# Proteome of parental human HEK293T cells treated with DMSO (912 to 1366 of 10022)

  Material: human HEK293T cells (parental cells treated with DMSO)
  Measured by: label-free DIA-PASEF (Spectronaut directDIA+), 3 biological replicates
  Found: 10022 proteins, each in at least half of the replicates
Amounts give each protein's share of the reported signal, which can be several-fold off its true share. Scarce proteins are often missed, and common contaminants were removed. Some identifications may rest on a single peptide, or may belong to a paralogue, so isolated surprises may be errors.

rank	symbol	protein name	amount (%)
912	FXR2	RNA-binding protein FXR2	0.022
913	YTHDF2	YTH domain-containing family protein 2	0.022
914	ATP5PD	ATP synthase peripheral stalk subunit d, mitochondrial	0.022
915	GET3	ATPase GET3	0.022
916	ACTB	Actin, cytoplasmic 1	0.022
917	ELAC2	Zinc phosphodiesterase ELAC protein 2	0.022
918	GCN1	Stalled ribosome sensor GCN1	0.022
919	ARPC2	Actin-related protein 2/3 complex subunit 2	0.022
920	STT3A	Dolichyl-diphosphooligosaccharide--protein glycosyltransferase subunit STT3A	0.022
921	CTNNBL1	Beta-catenin-like protein 1	0.022
922	AKR7A2	Aflatoxin B1 aldehyde reductase member 2	0.022
923	SRPK1	SRSF protein kinase 1	0.022
924	TMED9	Transmembrane emp24 domain-containing protein 9	0.022
925	HDAC2	Histone deacetylase 2	0.022
926	AIP	AH receptor-interacting protein	0.022
927	HM13	Signal peptide peptidase	0.022
928	CKAP5	Cytoskeleton-associated protein 5	0.022
929	PIN1	Peptidyl-prolyl cis-trans isomerase NIMA-interacting 1	0.022
930	SPCS3	Signal peptidase complex subunit 3	0.022
931	FXR1	RNA-binding protein FXR1	0.022
932	SSR1	Translocon-associated protein subunit alpha	0.022
933	PPP1R7	Protein phosphatase 1 regulatory subunit 7	0.022
934	HIGD1A	HIG1 domain family member 1A, mitochondrial	0.022
935	PSMD14	26S proteasome non-ATPase regulatory subunit 14	0.022
936	SMC2	Structural maintenance of chromosomes protein 2	0.022
937	DNAJB1	DnaJ homolog subfamily B member 1	0.022
938	TIPRL	TIP41-like protein	0.021
939	TSR1	Pre-rRNA-processing protein TSR1 homolog	0.021
940	CCAR2	Cell cycle and apoptosis regulator protein 2	0.021
941	ENAH	Protein enabled homolog	0.021
942	SMARCC1	SWI/SNF complex subunit SMARCC1	0.021
943	EMG1	Ribosomal RNA small subunit methyltransferase NEP1	0.021
944	NCAPG	Condensin complex subunit 3	0.021
945	ARPC5	Actin-related protein 2/3 complex subunit 5	0.021
946	LAMP2	Lysosome-associated membrane glycoprotein 2	0.021
947	FAM162A	Protein FAM162A	0.021
948	NUP155	Nuclear pore complex protein Nup155	0.021
949	NDUFS7	NADH dehydrogenase [ubiquinone] iron-sulfur protein 7, mitochondrial	0.021
950	BZW2	eIF5-mimic protein 1	0.021
951	PRPF6	Pre-mRNA-processing factor 6	0.021
952	MAGED2	Melanoma-associated antigen D2	0.021
953	BCS1L	Mitochondrial chaperone BCS1	0.021
954	GTPBP4	GTP-binding protein 4	0.021
955	RECQL	ATP-dependent DNA helicase Q1	0.021
956	NIPSNAP1	Protein NipSnap homolog 1	0.021
957	SEPTIN11	Septin-11	0.021
958	SMC1A	Structural maintenance of chromosomes protein 1A	0.021
959	RAE1	mRNA export factor RAE1	0.021
960	EDF1	Endothelial differentiation-related factor 1	0.021
961	CHCHD3	MICOS complex subunit MIC19	0.021
962	SEC11A	Signal peptidase complex catalytic subunit SEC11A	0.021
963	UBE2V2	Ubiquitin-conjugating enzyme E2 variant 2	0.021
964	ATP5MK	ATP synthase F(0) complex subunit k, mitochondrial	0.021
965	NDUFS3	NADH dehydrogenase [ubiquinone] iron-sulfur protein 3, mitochondrial	0.021
966	CFL2	Cofilin-2	0.021
967	STUB1	E3 ubiquitin-protein ligase CHIP	0.021
968	TFG	Protein TFG	0.021
969	THOC3	THO complex subunit 3	0.021
970	MAD2L1	Mitotic spindle assembly checkpoint protein MAD2A	0.021
971	CNDP2	Cytosolic non-specific dipeptidase	0.021
972	ALDH7A1	Alpha-aminoadipic semialdehyde dehydrogenase	0.021
973	SEC31A	Protein transport protein Sec31A	0.021
974	MT-ATP6	ATP synthase F(0) complex subunit a	0.021
975	PAK2	Serine/threonine-protein kinase PAK 2	0.021
976	SNRPA	U1 small nuclear ribonucleoprotein A	0.021
977	UCHL5	Ubiquitin carboxyl-terminal hydrolase isozyme L5	0.021
978	ZYX	Zyxin	0.021
979	NUTF2	Nuclear transport factor 2	0.021
980	SDHA	Succinate dehydrogenase [ubiquinone] flavoprotein subunit, mitochondrial	0.021
981	AP2M1	AP-2 complex subunit mu	0.021
982	PGLS	6-phosphogluconolactonase	0.021
983	DNPH1	5-hydroxymethyl-dUMP N-hydrolase	0.021
984	BAG6	Large proline-rich protein BAG6	0.021
985	FKBP2	Peptidyl-prolyl cis-trans isomerase FKBP2	0.02
986	SUGT1	Protein SGT1 homolog	0.02
987	LSM2	U6 snRNA-associated Sm-like protein LSm2	0.02
988	SRRT	Serrate RNA effector molecule homolog	0.02
989	CYP51A1	Lanosterol 14-alpha demethylase	0.02
990	PGM1	Phosphoglucomutase-1	0.02
991	ACTN1	Alpha-actinin-1	0.02
992	MGST1	Microsomal glutathione S-transferase 1	0.02
993	RRP12	RRP12-like protein	0.02
994	CSNK2A1	Casein kinase II subunit alpha	0.02
995	LARP1	La-related protein 1	0.02
996	MYL6B	Myosin light chain 6B	0.02
997	FAM98B	Protein FAM98B	0.02
998	ESYT1	Extended synaptotagmin-1	0.02
999	SRP14	Signal recognition particle 14 kDa protein	0.02
1000	POLR2E	DNA-directed RNA polymerases I, II, and III subunit RPABC1	0.02
1001	BCCIP	BRCA2 and CDKN1A-interacting protein	0.02
1002	TRAPPC3	Trafficking protein particle complex subunit 3	0.02
1003	UQCRB	Cytochrome b-c1 complex subunit 7	0.02
1004	USO1	General vesicular transport factor p115	0.02
1005	UPF1	Regulator of nonsense transcripts 1	0.02
1006	C8orf33	UPF0488 protein C8orf33	0.02
1007	MRPS23	Small ribosomal subunit protein mS23	0.02
1008	FAF2	FAS-associated factor 2	0.02
1009	SKP1	S-phase kinase-associated protein 1	0.02
1010	ARL3	ADP-ribosylation factor-like protein 3	0.02
1011	NAMPT	Nicotinamide phosphoribosyltransferase	0.02
1012	NDUFV2	NADH dehydrogenase [ubiquinone] flavoprotein 2, mitochondrial	0.02
1013	DLST	Dihydrolipoyllysine-residue succinyltransferase component of 2-oxoglutarate dehydrogenase complex, mitochondrial	0.02
1014	KRTCAP2	Dolichyl-diphosphooligosaccharide--protein glycosyltransferase subunit KCP2	0.02
1015	VPS4B	Vacuolar protein sorting-associated protein 4B	0.02
1016	PTPN1	Tyrosine-protein phosphatase non-receptor type 1	0.02
1017	EXOSC4	Exosome complex component RRP41	0.02
1018	CSK	Tyrosine-protein kinase CSK	0.02
1019	ADISSP	Adipose-secreted signaling protein	0.02
1020	IGF2BP2	Insulin-like growth factor 2 mRNA-binding protein 2	0.02
1021	DCTN1	Dynactin subunit 1	0.02
1022	LMNA	Prelamin-A/C	0.02
1023	TPR	Nucleoprotein TPR	0.02
1024	DBN1	Drebrin	0.02
1025	IFT27	Intraflagellar transport protein 27 homolog	0.02
1026	XPO5	Exportin-5	0.02
1027	NAPA	Alpha-soluble NSF attachment protein	0.02
1028	RPLP1	Large ribosomal subunit protein P1	0.02
1029	DDX39A	ATP-dependent RNA helicase DDX39A	0.02
1030	PPP1CB	Serine/threonine-protein phosphatase PP1-beta catalytic subunit	0.02
1031	HTATSF1	17S U2 SnRNP complex component HTATSF1	0.02
1032	CDK2	Cyclin-dependent kinase 2	0.02
1033	HMGN2	Non-histone chromosomal protein HMG-17	0.02
1034	MSH6	DNA mismatch repair protein Msh6	0.02
1035	ANXA2	Annexin A2	0.02
1036	SMC3	Structural maintenance of chromosomes protein 3	0.02
1037	CYC1	Cytochrome c1, heme protein, mitochondrial	0.02
1038	TRMT10C	tRNA methyltransferase 10 homolog C	0.02
1039	MAP2K2	Dual specificity mitogen-activated protein kinase kinase 2	0.02
1040	TIMM50	Mitochondrial import inner membrane translocase subunit TIM50	0.02
1041	MSH2	DNA mismatch repair protein Msh2	0.02
1042	COPS5	COP9 signalosome complex subunit 5	0.02
1043	CORO1C	Coronin-1C	0.02
1044	FAM50A	Protein FAM50A	0.02
1045	PSMB7	Proteasome subunit beta type-7	0.02
1046	PMPCB	Mitochondrial-processing peptidase subunit beta	0.02
1047	DNAJC8	DnaJ homolog subfamily C member 8	0.02
1048	BAX	Apoptosis regulator BAX	0.02
1049	GSTM2	Glutathione S-transferase Mu 2	0.02
1050	XPOT	Exportin-T	0.02
1051	SBDS	Ribosome maturation protein SBDS	0.02
1052	ARL2	ADP-ribosylation factor-like protein 2	0.019
1053	ATAD3A	ATPase family AAA domain-containing protein 3A	0.019
1054	RPA3	Replication protein A 14 kDa subunit	0.019
1055	FBL	rRNA 2'-O-methyltransferase fibrillarin	0.019
1056	STAU1	Double-stranded RNA-binding protein Staufen homolog 1	0.019
1057	RBM25	RNA-binding protein 25	0.019
1058	MSN	Moesin	0.019
1059	DAP3	Small ribosomal subunit protein mS29	0.019
1060	COPG2	Coatomer subunit gamma-2	0.019
1061	CAPNS1	Calpain small subunit 1	0.019
1062	PCBD1	Pterin-4-alpha-carbinolamine dehydratase	0.019
1063	DPYSL5	Dihydropyrimidinase-related protein 5	0.019
1064	SPTBN1	Spectrin beta chain, non-erythrocytic 1	0.019
1065	SEPTIN9	Septin-9	0.019
1066	UMPS	Uridine 5'-monophosphate synthase	0.019
1067	AP1M1	AP-1 complex subunit mu-1	0.019
1068	NDRG1	Protein NDRG1	0.019
1069	TOMM70	Mitochondrial import receptor subunit TOM70	0.019
1070	ARL6IP5	PRA1 family protein 3	0.019
1071	GNL3	Guanine nucleotide-binding protein-like 3	0.019
1072	PPP2R1B	Serine/threonine-protein phosphatase 2A 65 kDa regulatory subunit A beta isoform	0.019
1073	ADRM1	Proteasomal ubiquitin receptor ADRM1	0.019
1074	CDV3	Protein CDV3 homolog	0.019
1075	ELOC	Elongin-C	0.019
1076	CPNE3	Copine-3	0.019
1077	SF3B6	Splicing factor 3B subunit 6	0.019
1078	TBCB	Tubulin-folding cofactor B	0.019
1079	RBM17	Splicing factor 45	0.019
1080	PPP2R2A	Serine/threonine-protein phosphatase 2A 55 kDa regulatory subunit B alpha isoform	0.019
1081	LMAN2	Vesicular integral-membrane protein VIP36	0.019
1082	PDCD6	Programmed cell death protein 6	0.019
1083	SRSF5	Serine/arginine-rich splicing factor 5	0.019
1084	DHCR24	Delta(24)-sterol reductase	0.019
1085	CD2BP2	CD2 antigen cytoplasmic tail-binding protein 2	0.019
1086	MKI67	Proliferation marker protein Ki-67	0.019
1087	CTNNA1	Catenin alpha-1	0.019
1088	APMAP	Adipocyte plasma membrane-associated protein	0.019
1089	GSTK1	Glutathione S-transferase kappa 1	0.019
1090	IARS2	Isoleucine--tRNA ligase, mitochondrial	0.019
1091	ZNF326	DBIRD complex subunit ZNF326	0.019
1092	NRDC	Nardilysin	0.019
1093	CPSF7	Cleavage and polyadenylation specificity factor subunit 7	0.019
1094	NDUFA10	NADH dehydrogenase [ubiquinone] 1 alpha subcomplex subunit 10, mitochondrial	0.019
1095	SRP54	Signal recognition particle subunit SRP54	0.019
1096	ENSEMBL:ENSBTAP00000038329	taurus) 9 kDa protein	0.019
1097	COPS8	COP9 signalosome complex subunit 8	0.019
1098	AGL	Glycogen debranching enzyme	0.019
1099	UBE2E2	Ubiquitin-conjugating enzyme E2 E2	0.019
1100	NCAPD2	Condensin complex subunit 1	0.019
1101	DIAPH1	Protein diaphanous homolog 1	0.019
1102	CSTF2	Cleavage stimulation factor subunit 2	0.019
1103	ITPA	Inosine triphosphate pyrophosphatase	0.019
1104	GSTM3	Glutathione S-transferase Mu 3	0.019
1105	DBNL	Drebrin-like protein	0.019
1106	SNRNP40	U5 small nuclear ribonucleoprotein 40 kDa protein	0.019
1107	DRG2	Developmentally-regulated GTP-binding protein 2	0.019
1108	UBE2T	Ubiquitin-conjugating enzyme E2 T	0.019
1109	MAPK9	Mitogen-activated protein kinase 9	0.019
1110	GAPVD1	GTPase-activating protein and VPS9 domain-containing protein 1	0.019
1111	SCAMP3	Secretory carrier-associated membrane protein 3	0.019
1112	AAMP	Angio-associated migratory cell protein	0.019
1113	MDN1	Midasin	0.019
1114	DPYSL3	Dihydropyrimidinase-related protein 3	0.018
1115	IDE	Insulin-degrading enzyme	0.018
1116	PBDC1	Protein PBDC1	0.018
1117	ERO1A	ERO1-like protein alpha	0.018
1118	CELF1	CUGBP Elav-like family member 1	0.018
1119	PYCR1	Pyrroline-5-carboxylate reductase 1, mitochondrial	0.018
1120	ERLIN2	Erlin-2	0.018
1121	SLC25A12	Electrogenic aspartate/glutamate antiporter SLC25A12, mitochondrial	0.018
1122	DENR	Density-regulated protein	0.018
1123	RBM12	RNA-binding protein 12	0.018
1124	CUL4B	Cullin-4B	0.018
1125	DTYMK	Thymidylate kinase	0.018
1126	STT3B	Dolichyl-diphosphooligosaccharide--protein glycosyltransferase subunit STT3B	0.018
1127	PPP3CA	Protein phosphatase 3 catalytic subunit alpha	0.018
1128	ERP44	Endoplasmic reticulum resident protein 44	0.018
1129	NSF	Vesicle-fusing ATPase	0.018
1130	SPTAN1	Spectrin alpha chain, non-erythrocytic 1	0.018
1131	KPNA4	Importin subunit alpha-3	0.018
1132	ACSL3	Fatty acid CoA ligase Acsl3	0.018
1133	UQCRFS1	Cytochrome b-c1 complex subunit Rieske, mitochondrial	0.018
1134	CORO1B	Coronin-1B	0.018
1135	MOB1B	MOB kinase activator 1B	0.018
1136	NAE1	NEDD8-activating enzyme E1 regulatory subunit	0.018
1137	BYSL	Bystin	0.018
1138	LRRC40	Leucine-rich repeat-containing protein 40	0.018
1139	PGAM5	Serine/threonine-protein phosphatase PGAM5, mitochondrial	0.018
1140	NAXE	NAD(P)H-hydrate epimerase	0.018
1141	CKAP4	Cytoskeleton-associated protein 4	0.018
1142	HMGN5	High mobility group nucleosome-binding domain-containing protein 5	0.018
1143	HDDC2	5'-deoxynucleotidase HDDC2	0.018
1144	ATP6V1B2	V-type proton ATPase subunit B, brain isoform	0.018
1145	ALDH2	Aldehyde dehydrogenase, mitochondrial	0.018
1146	UBFD1	Ubiquitin domain-containing protein UBFD1	0.018
1147	ARPC3	Actin-related protein 2/3 complex subunit 3	0.018
1148	ZER1	Protein zer-1 homolog	0.018
1149	TMEM109	Voltage-gated monoatomic cation channel TMEM109	0.018
1150	NT5DC1	5'-nucleotidase domain-containing protein 1	0.018
1151	AP2A1	AP-2 complex subunit alpha-1	0.018
1152	PPP5C	Serine/threonine-protein phosphatase 5	0.018
1153	HMGN1	Non-histone chromosomal protein HMG-14	0.018
1154	MTPN	Myotrophin	0.018
1155	ARL1	ADP-ribosylation factor-like protein 1	0.018
1156	PGM2	Phosphopentomutase	0.018
1157	NTMT1	N-terminal Xaa-Pro-Lys N-methyltransferase 1	0.018
1158	UNC45A	Protein unc-45 homolog A	0.018
1159	NOC2L	Nucleolar complex protein 2 homolog	0.018
1160	ELOB	Elongin-B	0.018
1161	EXOSC10	Exosome complex component 10	0.018
1162	MYG1	MYG1 exonuclease	0.018
1163	NDUFAF2	NADH dehydrogenase [ubiquinone] 1 alpha subcomplex assembly factor 2	0.018
1164	SF3A2	Splicing factor 3A subunit 2	0.018
1165	ALDH1B1	Aldehyde dehydrogenase X, mitochondrial	0.018
1166	PLIN3	Perilipin-3	0.018
1167	ISYNA1	Inositol-3-phosphate synthase 1	0.018
1168	NOP58	Nucleolar protein 58	0.018
1169	IGF2BP3	Insulin-like growth factor 2 mRNA-binding protein 3	0.018
1170	TIMM23	Mitochondrial import inner membrane translocase subunit Tim23	0.018
1171	GNAI3	Guanine nucleotide-binding protein G(i) subunit alpha-3	0.018
1172	DKC1	H/ACA ribonucleoprotein complex subunit DKC1	0.018
1173	OCIAD1	OCIA domain-containing protein 1	0.018
1174	PYM1	Partner of Y14 and mago	0.018
1175	PRRC2C	Protein PRRC2C	0.018
1176	CLUH	Clustered mitochondria protein homolog	0.017
1177	DDX47	Probable ATP-dependent RNA helicase DDX47	0.017
1178	MGST2	Microsomal glutathione S-transferase 2	0.017
1179	CYRIB	CYFIP-related Rac1 interactor B	0.017
1180	SNX3	Sorting nexin-3	0.017
1181	CDC5L	Cell division cycle 5-like protein	0.017
1182	HNRNPLL	Heterogeneous nuclear ribonucleoprotein L-like	0.017
1183	BOLA2	BolA-like protein 2	0.017
1184	SMARCA4	SWI/SNF-related matrix-associated actin-dependent regulator of chromatin subfamily A member 4	0.017
1185	ECH1	Delta(3,5)-Delta(2,4)-dienoyl-CoA isomerase, mitochondrial	0.017
1186	PTCD3	Small ribosomal subunit protein mS39	0.017
1187	TLE1	Transducin-like enhancer protein 1	0.017
1188	AP2A2	AP-2 complex subunit alpha-2	0.017
1189	SH3GLB1	Endophilin-B1	0.017
1190	TTC1	Tetratricopeptide repeat protein 1	0.017
1191	LUC7L3	Luc7-like protein 3	0.017
1192	CUL3	Cullin-3	0.017
1193	LIN7A	Protein lin-7 homolog A	0.017
1194	KPNA3	Importin subunit alpha-4	0.017
1195	PDE6D	Retinal rod rhodopsin-sensitive cGMP 3',5'-cyclic phosphodiesterase subunit delta	0.017
1196	ELAVL2	ELAV-like protein 2	0.017
1197	USP7	Ubiquitin carboxyl-terminal hydrolase 7	0.017
1198	COPE	Coatomer subunit epsilon	0.017
1199	GRB2	Growth factor receptor-bound protein 2	0.017
1200	UCK2	Uridine-cytidine kinase 2	0.017
1201	IPO8	Importin-8	0.017
1202	NDUFS1	NADH-ubiquinone oxidoreductase 75 kDa subunit, mitochondrial	0.017
1203	TRIP13	Pachytene checkpoint protein 2 homolog	0.017
1204	PRPF40A	Pre-mRNA-processing factor 40 homolog A	0.017
1205	SNW1	SNW domain-containing protein 1	0.017
1206	GGCT	Gamma-glutamylcyclotransferase	0.017
1207	TPM1	Tropomyosin alpha-1 chain	0.017
1208	TMED5	Transmembrane emp24 domain-containing protein 5	0.017
1209	SCD	Stearoyl-CoA desaturase	0.017
1210	DCTPP1	dCTP pyrophosphatase 1	0.017
1211	TECR	Very-long-chain enoyl-CoA reductase	0.017
1212	HADH	Hydroxyacyl-coenzyme A dehydrogenase, mitochondrial	0.017
1213	NAT10	RNA cytidine acetyltransferase	0.017
1214	DDX18	ATP-dependent RNA helicase DDX18	0.017
1215	DHCR7	7-dehydrocholesterol reductase	0.017
1216	MRE11	Double-strand break repair protein MRE11	0.017
1217	RFC4	Replication factor C subunit 4	0.017
1218	MMAB	Corrinoid adenosyltransferase MMAB	0.017
1219	AP3B1	AP-3 complex subunit beta-1	0.017
1220	RDH11	Retinol dehydrogenase 11	0.017
1221	PRPSAP2	Phosphoribosyl pyrophosphate synthase-associated protein 2	0.017
1222	TSNAX	Translin-associated protein X	0.017
1223	CIRBP	Cold-inducible RNA-binding protein	0.017
1224	LMAN1	Protein ERGIC-53	0.017
1225	ATXN2L	Ataxin-2-like protein	0.017
1226	PRPS2	Ribose-phosphate pyrophosphokinase 2	0.017
1227	GNB1	Guanine nucleotide-binding protein G(I)/G(S)/G(T) subunit beta-1	0.016
1228	CARHSP1	Calcium-regulated heat-stable protein 1	0.016
1229	CTTN	Src substrate cortactin	0.016
1230	JPT1	Jupiter microtubule associated homolog 1	0.016
1231	ACAT2	Acetyl-CoA acetyltransferase, cytosolic	0.016
1232	ANXA7	Annexin A7	0.016
1233	HUWE1	E3 ubiquitin-protein ligase HUWE1	0.016
1234	PREP	Prolyl endopeptidase	0.016
1235	HNRNPH2	Heterogeneous nuclear ribonucleoprotein H2	0.016
1236	HSPA14	Heat shock 70 kDa protein 14	0.016
1237	DPYSL2	Dihydropyrimidinase-related protein 2	0.016
1238	SRP72	Signal recognition particle subunit SRP72	0.016
1239	SOD2	Superoxide dismutase [Mn], mitochondrial	0.016
1240	MRPS18A	Large ribosomal subunit protein mL66	0.016
1241	NDUFA9	NADH dehydrogenase [ubiquinone] 1 alpha subcomplex subunit 9, mitochondrial	0.016
1242	CD63	CD63 antigen	0.016
1243	RGPD8	RANBP2-like and GRIP domain-containing protein 8	0.016
1244	IDI1	Isopentenyl-diphosphate Delta-isomerase 1	0.016
1245	BPNT1	3'(2'),5'-bisphosphate nucleotidase 1	0.016
1246	AP1G1	AP-1 complex subunit gamma-1	0.016
1247	CHD7	Chromodomain-helicase-DNA-binding protein 7	0.016
1248	NDUFAF3	NADH dehydrogenase [ubiquinone] 1 alpha subcomplex assembly factor 3	0.016
1249	PDE12	2',5'-phosphodiesterase 12	0.016
1250	PSMG1	Proteasome assembly chaperone 1	0.016
1251	SKIC8	Superkiller complex protein 8	0.016
1252	LONP1	Lon protease homolog, mitochondrial	0.016
1253	PAPOLA	Poly(A) polymerase alpha	0.016
1254	MAP2K1	Dual specificity mitogen-activated protein kinase kinase 1	0.016
1255	GNAS	Guanine nucleotide-binding protein G(s) subunit alpha isoforms short	0.016
1256	CAB39	Calcium-binding protein 39	0.016
1257	CARM1	Histone-arginine methyltransferase CARM1	0.016
1258	AGPS	Alkyldihydroxyacetonephosphate synthase, peroxisomal	0.016
1259	RRP1B	Ribosomal RNA processing protein 1 homolog B	0.016
1260	RPAP3	RNA polymerase II-associated protein 3	0.016
1261	QKI	KH domain-containing RNA-binding protein QKI	0.016
1262	BTF3L4	Transcription factor BTF3 homolog 4	0.016
1263	THOC2	THO complex subunit 2	0.016
1264	LTV1	Protein LTV1 homolog	0.016
1265	IK	Protein Red	0.016
1266	POLR2H	DNA-directed RNA polymerases I, II, and III subunit RPABC3	0.016
1267	ISOC1	Isochorismatase domain-containing protein 1	0.016
1268	POLDIP3	Polymerase delta-interacting protein 3	0.016
1269	SEC24C	Protein transport protein Sec24C	0.016
1270	GCLM	Glutamate--cysteine ligase regulatory subunit	0.016
1271	RAB10	Ras-related protein Rab-10	0.016
1272	DNAJA3	DnaJ homolog subfamily A member 3, mitochondrial	0.016
1273	UBXN1	UBX domain-containing protein 1	0.016
1274	UBA6	Ubiquitin-like modifier-activating enzyme 6	0.016
1275	GEMIN5	Gem-associated protein 5	0.016
1276	MRPL17	Large ribosomal subunit protein bL17m	0.016
1277	LACTB2	Endoribonuclease LACTB2	0.016
1278	COX6C	Cytochrome c oxidase subunit 6C	0.016
1279	WDR12	Ribosome biogenesis protein WDR12	0.016
1280	CYFIP1	Cytoplasmic FMR1-interacting protein 1	0.016
1281	USP17L3/USP17L5/USP17L15/…	Ubiquitin carboxyl-terminal hydrolase 17-like protein 3	0.016
1282	GFM1	Elongation factor G, mitochondrial	0.016
1283	PTMS	Parathymosin	0.016
1284	SACM1L	Phosphatidylinositol-3-phosphatase SAC1	0.016
1285	CNOT1	CCR4-NOT transcription complex subunit 1	0.016
1286	MYH14	Myosin-14	0.016
1287	PPP1R8	Nuclear inhibitor of protein phosphatase 1	0.016
1288	RTN3	Reticulon-3	0.016
1289	NOL11	Nucleolar protein 11	0.016
1290	NHERF1	Na(+)/H(+) exchange regulatory cofactor NHE-RF1	0.016
1291	SAMM50	Sorting and assembly machinery component 50 homolog	0.016
1292	PRPF4	U4/U6 small nuclear ribonucleoprotein Prp4	0.016
1293	COTL1	Coactosin-like protein	0.015
1294	NOMO2	BOS complex subunit NOMO2	0.015
1295	OGT	UDP-N-acetylglucosamine--peptide N-acetylglucosaminyltransferase 110 kDa subunit	0.015
1296	EPHX1	Epoxide hydrolase 1	0.015
1297	NOLC1	Nucleolar and coiled-body phosphoprotein 1	0.015
1298	POLDIP2	Polymerase delta-interacting protein 2	0.015
1299	POR	NADPH--cytochrome P450 reductase	0.015
1300	SNRPC	U1 small nuclear ribonucleoprotein C	0.015
1301	CUL1	Cullin-1	0.015
1302	ALDH5A1	Succinate-semialdehyde dehydrogenase, mitochondrial	0.015
1303	UBE2E1	Ubiquitin-conjugating enzyme E2 E1	0.015
1304	MRPS2	Small ribosomal subunit protein uS2m	0.015
1305	NUP107	Nuclear pore complex protein Nup107	0.015
1306	MRPS27	Small ribosomal subunit protein mS27	0.015
1307	PELP1	Proline-, glutamic acid- and leucine-rich protein 1	0.015
1308	CSNK1A1	Casein kinase I isoform alpha	0.015
1309	IPO9	Importin-9	0.015
1310	ADD1	Alpha-adducin	0.015
1311	ARF6	ADP-ribosylation factor 6	0.015
1312	ACBD3	Golgi resident protein GCP60	0.015
1313	AP3D1	AP-3 complex subunit delta-1	0.015
1314	LYPLA1	Acyl-protein thioesterase 1	0.015
1315	CSTF3	Cleavage stimulation factor subunit 3	0.015
1316	ZPR1	Zinc finger protein ZPR1	0.015
1317	PNPT1	Polyribonucleotide nucleotidyltransferase 1, mitochondrial	0.015
1318	TBL3	Transducin beta-like protein 3	0.015
1319	HEATR3	HEAT repeat-containing protein 3	0.015
1320	ARL8A	ADP-ribosylation factor-like protein 8A	0.015
1321	SUCLG1	Succinate--CoA ligase [ADP/GDP-forming] subunit alpha, mitochondrial	0.015
1322	PQBP1	Polyglutamine-binding protein 1	0.015
1323	AP2S1	AP-2 complex subunit sigma	0.015
1324	THOP1	Thimet oligopeptidase	0.015
1325	CPVL	Probable serine carboxypeptidase CPVL	0.015
1326	MRPL11	Large ribosomal subunit protein uL11m	0.015
1327	SRRM1	Serine/arginine repetitive matrix protein 1	0.015
1328	USP9X	Ubiquitin carboxyl-terminal hydrolase 9X	0.015
1329	ANP32E	Acidic leucine-rich nuclear phosphoprotein 32 family member E	0.015
1330	SNX5	Sorting nexin-5	0.015
1331	ECI1	Enoyl-CoA delta isomerase 1, mitochondrial	0.015
1332	FKBP5	Peptidyl-prolyl cis-trans isomerase FKBP5	0.015
1333	USP10	Ubiquitin carboxyl-terminal hydrolase 10	0.015
1334	MPST	3-mercaptopyruvate sulfurtransferase	0.015
1335	UBA5	Ubiquitin-like modifier-activating enzyme 5	0.015
1336	PMVK	Phosphomevalonate kinase	0.015
1337	CHERP	Calcium homeostasis endoplasmic reticulum protein	0.015
1338	WBP11	WW domain-binding protein 11	0.015
1339	MTCH1	Mitochondrial carrier homolog 1	0.015
1340	RAVER1	Ribonucleoprotein PTB-binding 1	0.015
1341	MTA3	Metastasis-associated protein MTA3	0.015
1342	REEP5	Receptor expression-enhancing protein 5	0.015
1343	PHF6	PHD finger protein 6	0.015
1344	HK1	Hexokinase-1	0.015
1345	NUP133	Nuclear pore complex protein Nup133	0.015
1346	AHNAK	Neuroblast differentiation-associated protein AHNAK	0.015
1347	OXSR1	Serine/threonine-protein kinase OSR1	0.015
1348	TCEA1	Transcription elongation factor A protein 1	0.015
1349	PFKM	ATP-dependent 6-phosphofructokinase, muscle type	0.015
1350	PCYOX1	Prenylcysteine oxidase 1	0.015
1351	MRI1	Methylthioribose-1-phosphate isomerase	0.015
1352	SUCLG2	Succinate--CoA ligase [GDP-forming] subunit beta, mitochondrial	0.015
1353	LSM6	U6 snRNA-associated Sm-like protein LSm6	0.015
1354	UBQLN1	Ubiquilin-1	0.015
1355	HEATR1	HEAT repeat-containing protein 1	0.015
1356	ZRANB2	Zinc finger Ran-binding domain-containing protein 2	0.015
1357	TMA7	Translation machinery-associated protein 7	0.015
1358	EMC2	ER membrane protein complex subunit 2	0.015
1359	RAB18	Ras-related protein Rab-18	0.015
1360	AHCYL1	S-adenosylhomocysteine hydrolase-like protein 1	0.015
1361	EXOSC6	Exosome complex component MTR3	0.015
1362	METAP2	Methionine aminopeptidase 2	0.015
1363	PGP	Glycerol-3-phosphate phosphatase	0.015
1364	NKRF	NF-kappa-B-repressing factor	0.015
1365	PYCR3	Pyrroline-5-carboxylate reductase 3	0.015
1366	CDC123	Translation initiation factor eIF2 assembly protein	0.015